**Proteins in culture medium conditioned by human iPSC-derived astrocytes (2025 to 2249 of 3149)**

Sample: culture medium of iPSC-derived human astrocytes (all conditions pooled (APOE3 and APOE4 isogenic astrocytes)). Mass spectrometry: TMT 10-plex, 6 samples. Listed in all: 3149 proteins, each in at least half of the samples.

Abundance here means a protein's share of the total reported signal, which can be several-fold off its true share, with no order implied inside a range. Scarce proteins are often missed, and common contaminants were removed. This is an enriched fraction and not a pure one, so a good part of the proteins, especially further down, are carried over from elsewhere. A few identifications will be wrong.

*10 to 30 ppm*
Alanine--tRNA ligase, mitochondrial (AARS2): annotated in: mitochondrion; L-aminoadipate-semialdehyde dehydrogenase-phosphopantetheinyl transferase (AASDHPPT): annotated in: cytoplasm and cytosol; E3 ubiquitin-protein ligase ARIH1 (ARIH1): annotated in: cytoplasm and nucleus; PAT complex subunit CCDC47 (CCDC47): annotated in: endoplasmic reticulum and rough endoplasmic reticulum membrane; CDK5 regulatory subunit-associated protein 3 (CDK5RAP3): annotated in: endoplasmic reticulum and cytoplasm; Carbohydrate sulfotransferase 15 (CHST15): annotated in: Golgi; Calponin-1 (CNN1); ATP-dependent RNA helicase DDX42 (DDX42): annotated in: cytoplasm and nucleus.
Phenylalanine--tRNA ligase beta subunit (FARSB): annotated in: cytoplasm; Golgin subfamily A member 5 (GOLGA5): annotated in: Golgi; Golgi phosphoprotein 3 (GOLPH3): annotated in: Golgi and mitochondrion; Guanylate kinase (GUK1): annotated in: photoreceptor inner segment and cytoplasm; Ragulator complex protein LAMTOR3 (LAMTOR3): annotated in: late endosome membrane; Mannosyl-oligosaccharide 1,2-alpha-mannosidase IA (MAN1A1): annotated in: Golgi; Dual specificity mitogen-activated protein kinase kinase 1 (MAP2K1): annotated in: cytoplasm and cytoskeleton; N-alpha-acetyltransferase 50 (NAA50): annotated in: cytoplasm and nucleus.
Procollagen C-endopeptidase enhancer 1 (PCOLCE): annotated in: secreted; Phosducin-like protein 3 (PDCL3): annotated in: cytoplasm and perinuclear region; Pleckstrin homology domain-containing family A member 5 (PLEKHA5): annotated in: cytoplasm; Ras-related protein Rab-18 (RAB18): annotated in: endoplasmic reticulum and Golgi; Succinate dehydrogenase [ubiquinone] flavoprotein subunit, mitochondrial (SDHA): annotated in: mitochondrion; Protein sidekick-1 (SDK1): annotated in: cell membrane and synapse; Sestrin-3 (SESN3): annotated in: cytoplasm; Vinexin (SORBS3): annotated in: cell junction and cytoplasm.
STAM-binding protein (STAMBP): annotated in: nucleus and membrane; Teneurin-3 (TENM3): annotated in: cell membrane and cell projection; Tubulin alpha-1B chain (TUBA1B): annotated in: cytoplasm and cytoskeleton; Ubiquitin carboxyl-terminal hydrolase 47 (USP47): annotated in: cytoplasm; von Willebrand factor A domain-containing protein 5A (VWA5A); Zinc finger CCCH domain-containing protein 15 (ZC3H15): annotated in: cytoplasm and nucleus; Zinc finger protein 428 (ZNF428).

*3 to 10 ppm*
1-acyl-sn-glycerol-3-phosphate acyltransferase epsilon (AGPAT5): annotated in: endoplasmic reticulum and nucleus; A-kinase anchor protein 9 (AKAP9): annotated in: Golgi and cytoplasm; Succinate-semialdehyde dehydrogenase, mitochondrial (ALDH5A1): annotated in: mitochondrion; THO complex subunit 4 (ALYREF): annotated in: nucleus and cytoplasm; Archaemetzincin-2 (AMZ2); Ankyrin repeat domain-containing protein 17 (ANKRD17): annotated in: cytoplasm and nucleus; AP-1 complex subunit sigma-2 (AP1S2): annotated in: Golgi and cytoplasmic vesicle membrane; Adenomatous polyposis coli protein (APC): annotated in: cell junction and adherens junction; Methylthioribulose-1-phosphate dehydratase (APIP): annotated in: cytoplasm; Rho guanine nucleotide exchange factor 1 (ARHGEF1): annotated in: cytoplasm and membrane; Armadillo repeat-containing protein 10 (ARMC10): annotated in: endoplasmic reticulum and mitochondrion; Damage-control phosphatase ARMT1 (ARMT1); Actin-related protein 2/3 complex subunit 3 (ARPC3): annotated in: cytoplasm and cytoskeleton; Plasma membrane calcium-transporting ATPase 4 (ATP2B4): annotated in: cell membrane and cell projection; ATP synthase F(0) complex subunit e, mitochondrial (ATP5ME): annotated in: mitochondrion; V-type proton ATPase subunit D (ATP6V1D): annotated in: membrane and cytoplasmic vesicle; ATP synthase mitochondrial F1 complex assembly factor 1 (ATPAF1): annotated in: mitochondrion.
N-acetyl-beta-glucosaminyl-glycoprotein 4-beta-N-acetylgalactosaminyltransferase 1 (B4GALNT4): annotated in: Golgi; Bcl2-associated agonist of cell death (BAD): annotated in: mitochondrion and cytoplasm; BAG family molecular chaperone regulator 5 (BAG5); Large proline-rich protein BAG6 (BAG6): annotated in: cytoplasm and cytosol; Dual E2 ubiquitin-conjugating enzyme/E3 ubiquitin-protein ligase BIRC6 (BIRC6): annotated in: Golgi and endosome; Bone morphogenetic protein 7 (BMP7): annotated in: secreted; Brother of CDO (BOC): annotated in: cell membrane; Nucleosome-remodeling factor subunit BPTF (BPTF): annotated in: cytoplasm and nucleus; Ester hydrolase C11orf54 (C11orf54): annotated in: nucleus and cytoplasm; Ashwin (C2orf49): annotated in: nucleus; Calpain-7 (CAPN7): annotated in: nucleus; Coiled-coil and C2 domain-containing protein 1A (CC2D1A): annotated in: cytoplasm and nucleus; Cell division cycle and apoptosis regulator protein 1 (CCAR1): annotated in: cytoplasm and perinuclear region; Cocaine esterase (CES2): annotated in: endoplasmic reticulum; Cell growth regulator with EF hand domain protein 1 (CGREF1): annotated in: secreted; MICOS complex subunit MIC19 (CHCHD3): annotated in: mitochondrion and cytoplasm; Cytochrome c oxidase subunit 6B1 (COX6B1): annotated in: mitochondrion.
Copine-1 (CPNE1): annotated in: nucleus and cytoplasm; Lambda-crystallin homolog (CRYL1): annotated in: cytoplasm; Cathepsin O (CTSO): annotated in: lysosome; Cullin-5 (CUL5): annotated in: nucleus; Spliceosome-associated protein CWC15 homolog (CWC15): annotated in: nucleus; Disabled homolog 2 (DAB2): annotated in: cytoplasm and cytoplasmic vesicle; Deoxycytidine kinase (DCK): annotated in: nucleus; Dynactin subunit 5 (DCTN5): annotated in: cytoplasm and cytoskeleton; Protein DDI1 homolog 2 (DDI2): annotated in: cytoplasm and cytosol; ATP-dependent RNA helicase DDX3X (DDX3X/DDX3Y): annotated in: cell membrane and nucleus; Dihydrolipoyl dehydrogenase, mitochondrial (DLD): annotated in: mitochondrion and nucleus; DnaJ homolog subfamily C member 17 (DNAJC17): annotated in: cytoplasm and nucleus; Deoxyhypusine hydroxylase (DOHH); Dr1-associated corepressor (DRAP1): annotated in: nucleus; Draxin (DRAXIN): annotated in: secreted; Developmentally-regulated GTP-binding protein 1 (DRG1): annotated in: nucleus and cytoplasm; Dysbindin (DTNBP1): annotated in: cytoplasm and cytoplasmic vesicle membrane.
EF-hand domain-containing protein D2 (EFHD2): annotated in: membrane raft; EH domain-containing protein 2 (EHD2): annotated in: cell membrane and membrane; Translation initiation factor eIF2B subunit beta (EIF2B2): annotated in: cytoplasm and cytosol; Eukaryotic translation initiation factor 3 subunit F (EIF3F): annotated in: cytoplasm; Echinoderm microtubule-associated protein-like 3 (EML3): annotated in: cytoplasm and cytoskeleton; Ephrin type-A receptor 4 (EPHA4): annotated in: cell membrane and cell projection; Exosome complex component RRP43 (EXOSC8): annotated in: cytoplasm and nucleus; Fatty acid-binding protein, heart (FABP3): annotated in: cytoplasm; Constitutive coactivator of PPAR-gamma-like protein 1 (FAM120A): annotated in: cytoplasm and cell membrane; Glycosaminoglycan xylosylkinase (FAM20B): annotated in: Golgi; Protein FAM50A (FAM50A): annotated in: nucleus; Phenylalanine--tRNA ligase alpha subunit (FARSA): annotated in: cytoplasm; Protocadherin Fat 4 (FAT4): annotated in: membrane; Fasciculation and elongation protein zeta-2 (FEZ2); Peptidyl-prolyl cis-trans isomerase FKBP9 (FKBP9): annotated in: endoplasmic reticulum; Fragile X messenger ribonucleoprotein 1 (FMR1): annotated in: cytoplasm and cytoplasmic ribonucleoprotein granule; FYVE and coiled-coil domain-containing protein 1 (FYCO1): annotated in: cytoplasmic vesicle and autophagosome.
N-acetylgalactosamine-6-sulfatase (GALNS): annotated in: lysosome; Polypeptide N-acetylgalactosaminyltransferase 4 (GALNT4): annotated in: Golgi; GRIP and coiled-coil domain-containing protein 1 (GCC1): annotated in: cytoplasm and Golgi; Gamma-glutamyl hydrolase (GGH): annotated in: secreted and extracellular space; Guanine nucleotide-binding protein G(s) subunit alpha isoforms short (GNAS): annotated in: cell membrane; Golgin subfamily A member 3 (GOLGA3): annotated in: cytoplasm and Golgi; Glypican-2 (GPC2): annotated in: cell membrane and secreted; Glutathione S-transferase kappa 1 (GSTK1): annotated in: peroxisome; Glycogen [starch] synthase, muscle (GYS1); Homer protein homolog 3 (HOMER3): annotated in: cytoplasm and postsynaptic density; Hippocalcin-like protein 1 (HPCAL1): annotated in: membrane; Hydroxysteroid dehydrogenase-like protein 2 (HSDL2): annotated in: peroxisome and mitochondrion; Interferon-induced protein with tetratricopeptide repeats 5 (IFIT5): annotated in: cell projection and ruffle membrane; Intraflagellar transport protein 27 homolog (IFT27): annotated in: cell projection and cilium; NF-kappa-B essential modulator (IKBKG): annotated in: cytoplasm and nucleus; Probable E3 ubiquitin-protein ligase IRF2BPL (IRF2BPL): annotated in: nucleus; Junctional adhesion molecule C (JAM3): annotated in: cell membrane and cell junction.
Jupiter microtubule associated homolog 1 (JPT1): annotated in: nucleus and cytoplasm; Kit ligand (KITLG): annotated in: cell membrane and cytoplasm; Ragulator complex protein LAMTOR5 (LAMTOR5): annotated in: lysosome and cytoplasm; Leucine--tRNA ligase, cytoplasmic (LARS1): annotated in: cytoplasm; LIM domain kinase 2 (LIMK2): annotated in: cytoplasm and cytoskeleton; Leucine-rich repeat flightless-interacting protein 1 (LRRFIP1): annotated in: nucleus and cytoplasm; U6 snRNA-associated Sm-like protein LSm5 (LSM5): annotated in: nucleus; Mitogen-activated protein kinase kinase kinase 7 (MAP3K7): annotated in: cytoplasm and cell membrane; Mitogen-activated protein kinase 3 (MAPK3): annotated in: cytoplasm and nucleus; MAM domain-containing glycosylphosphatidylinositol anchor protein 1 (MDGA1): annotated in: cell membrane; Large ribosomal subunit protein uL1m (MRPL1): annotated in: mitochondrion; Large ribosomal subunit protein mL39 (MRPL39): annotated in: mitochondrion; Ribosome-recycling factor, mitochondrial (MRRF): annotated in: mitochondrion; RNA-binding protein Musashi homolog 1 (MSI1): annotated in: cytoplasm and nucleus; Mitochondrial transcription rescue factor 1 (MTRES1): annotated in: mitochondrion; Mitochondrial ubiquitin ligase activator of NFKB 1 (MUL1): annotated in: mitochondrion and peroxisome; c-Myc-binding protein (MYCBP): annotated in: cytoplasm and nucleus.
Myoferlin (MYOF): annotated in: cell membrane and nucleus; N-alpha-acetyltransferase 10 (NAA10): annotated in: cytoplasm and nucleus; Neural cell adhesion molecule 2 (NCAM2): annotated in: cell membrane; NADH dehydrogenase [ubiquinone] 1 alpha subcomplex assembly factor 2 (NDUFAF2): annotated in: mitochondrion; NADH dehydrogenase [ubiquinone] flavoprotein 3, mitochondrial (NDUFV3): annotated in: mitochondrion; Protein NEDD1 (NEDD1): annotated in: cytoplasm and cytoskeleton; Merlin (NF2): annotated in: cell projection and filopodium membrane; GTPase NRas (NRAS): annotated in: cell membrane and Golgi; Neurotensin/neuromedin N (NTS): annotated in: secreted and cytoplasmic vesicle; Nuclear pore membrane glycoprotein 210 (NUP210): annotated in: nucleus and nuclear pore complex; Nuclear pore complex protein Nup50 (NUP50): annotated in: nucleus and nuclear pore complex; Nuclear pore glycoprotein p62 (NUP62): annotated in: nucleus and nuclear pore complex; OCIA domain-containing protein 1 (OCIAD1): annotated in: endosome; Protein kinase C and casein kinase substrate in neurons protein 3 (PACSIN3): annotated in: cytoplasm and cell membrane; Polyadenylate-binding protein-interacting protein 1 (PAIP1): annotated in: cytoplasm; Protein PALS2 (PALS2): annotated in: membrane; Poly(A) polymerase alpha (PAPOLA): annotated in: cytoplasm and nucleus.
Phenazine biosynthesis-like domain-containing protein (PBLD); Pericentriolar material 1 protein (PCM1): annotated in: cytoplasm and cytoskeleton; Ethanolamine-phosphate cytidylyltransferase (PCYT2); PDZ and LIM domain protein 2 (PDLIM2): annotated in: cytoplasm and nucleus; PDZ domain-containing protein 11 (PDZD11): annotated in: secreted and cytoplasm; ATP-dependent 6-phosphofructokinase, muscle type (PFKM): annotated in: cytoplasm; Plakophilin-2 (PKP2): annotated in: nucleus and cell junction; Putative phospholipase B-like 2 (PLBD2): annotated in: lysosome; Plexin-D1 (PLXND1): annotated in: cell membrane and cell projection; Mitochondrial-processing peptidase subunit alpha (PMPCA): annotated in: mitochondrion; GDP-fucose protein O-fucosyltransferase 1 (POFUT1): annotated in: endoplasmic reticulum; Liprin-alpha-1 (PPFIA1): annotated in: cytoplasm and cell cortex; Peptidyl-prolyl cis-trans isomerase D (PPID): annotated in: cytoplasm and nucleus; Protein phosphatase 1A (PPM1A): annotated in: nucleus and cytoplasm; Protein phosphatase 1 regulatory subunit 12B (PPP1R12B): annotated in: cytoplasm and cytoskeleton; Protein phosphatase inhibitor 2 (PPP1R2/PPP1R2B); cAMP-dependent protein kinase type I-alpha regulatory subunit (PRKAR1A): annotated in: cell membrane.
U4/U6 small nuclear ribonucleoprotein Prp3 (PRPF3): annotated in: nucleus; Phosphoribosyltransferase domain-containing protein 1 (PRTFDC1); Proteasome subunit beta type-9 (PSMB9): annotated in: cytoplasm and nucleus; 26S proteasome regulatory subunit 4 (PSMC1): annotated in: cytoplasm and nucleus; Uncharacterized protein FLJ45252 (Q6ZSR9); Ras-related protein Rab-8B (RAB8B): annotated in: cell membrane and cytoplasmic vesicle; Ras-related protein Rab-9A (RAB9A): annotated in: cell membrane and endoplasmic reticulum; Reversion-inducing cysteine-rich protein with Kazal motifs (RECK): annotated in: cell membrane; mRNA cap guanine-N(7) methyltransferase (RNMT): annotated in: nucleus; Large ribosomal subunit protein uL24 (RPL26/RPL26L1): annotated in: cytoplasm; Large ribosomal subunit protein uL15 (RPL27A): annotated in: cytoplasm; Small ribosomal subunit protein eS24 (RPS24): annotated in: cytoplasm and nucleus; Small ribosomal subunit protein uS7 (RPS5): annotated in: cytoplasm and nucleus; Ribonucleoside-diphosphate reductase large subunit (RRM1): annotated in: cytoplasm; Scaffold attachment factor B2 (SAFB2): annotated in: cytoplasm and nucleus; Protein transport protein Sec23B (SEC23B): annotated in: cytoplasmic vesicle and copii-coated vesicle membrane; Leukocyte elastase inhibitor (SERPINB1): annotated in: secreted and cytoplasm.
Epsilon-sarcoglycan (SGCE): annotated in: cell membrane and sarcolemma; Sedoheptulokinase (SHPK): annotated in: cytoplasm; SAFB-like transcription modulator (SLTM): annotated in: nucleus; Structural maintenance of chromosomes protein 2 (SMC2): annotated in: nucleus and cytoplasm; Protein-lysine N-trimethyltransferase SMYD5 (SMYD5): annotated in: cytoplasm; VPS10 domain-containing receptor SorCS3 (SORCS3): annotated in: cell membrane and synaptic cell membrane; Signal recognition particle receptor subunit alpha (SRPRA): annotated in: endoplasmic reticulum; Serine/arginine-rich splicing factor 6 (SRSF6): annotated in: nucleus; Syntaxin-binding protein 1 (STXBP1): annotated in: cytoplasm and cytosol; Succinate--CoA ligase [ADP-forming] subunit beta, mitochondrial (SUCLA2): annotated in: mitochondrion; Supervillin (SVIL): annotated in: cell membrane and cytoplasm; Tubulin-specific chaperone D (TBCD): annotated in: cell junction and tight junction; Tubulin-specific chaperone E (TBCE): annotated in: cytoplasm and cytoskeleton; Telomeric repeat-binding factor 2-interacting protein 1 (TERF2IP): annotated in: nucleus and cytoplasm; Mitochondrial import inner membrane translocase subunit Tim8 B (TIMM8B): annotated in: mitochondrion; Transmembrane emp24 domain-containing protein 1 (TMED1): annotated in: cell membrane and endoplasmic reticulum; Tropomodulin-2 (TMOD2): annotated in: cytoplasm and cytoskeleton.
DNA topoisomerase 1 (TOP1): annotated in: nucleus and nucleolus; Torsin-1A-interacting protein 1 (TOR1AIP1): annotated in: nucleus; Trafficking protein particle complex subunit 3 (TRAPPC3): annotated in: Golgi and endoplasmic reticulum; Tripartite motif-containing protein 16 (TRIM16/TRIM16L): annotated in: cytoplasm; E3 ubiquitin-protein ligase TRIM32 (TRIM32): annotated in: cytoplasm and mitochondrion; Protein tweety homolog 3 (TTYH3): annotated in: cell membrane; Ubiquitin-like modifier-activating enzyme 5 (UBA5): annotated in: cytoplasm and nucleus; Ubiquitin-associated domain-containing protein 1 (UBAC1): annotated in: cytoplasm; Ubiquitin-conjugating enzyme E2 Z (UBE2Z): annotated in: cytoplasm and nucleus; Ubiquilin-1 (UBQLN1): annotated in: cytoplasm and nucleus; Ubiquitin carboxyl-terminal hydrolase isozyme L3 (UCHL3): annotated in: cytoplasm; UDP-glucose 6-dehydrogenase (UGDH); Regulator of nonsense transcripts 3B (UPF3B): annotated in: nucleus and cytoplasm; Ubiquinol-cytochrome c reductase complex assembly factor 2 (UQCC2): annotated in: mitochondrion; Ubiquitin carboxyl-terminal hydrolase 8 (USP8): annotated in: cytoplasm and nucleus; Utrophin (UTRN): annotated in: postsynaptic cell membrane and cytoplasm; Vacuolar protein-sorting-associated protein 25 (VPS25): annotated in: cytoplasm and endosome membrane.
V-set and transmembrane domain-containing protein 2-like protein (VSTM2L); WASH complex subunit 3 (WASHC3): annotated in: early endosome; WD repeat-containing protein 11 (WDR11): annotated in: cytoplasm and cytoskeleton; GATOR2 complex protein WDR24 (WDR24): annotated in: lysosome; WD repeat-containing protein 5 (WDR5): annotated in: nucleus; Wolframin (WFS1): annotated in: endoplasmic reticulum and cytoplasmic vesicle; Protein YIPF3 (YIPF3): annotated in: cell membrane and cytoplasm.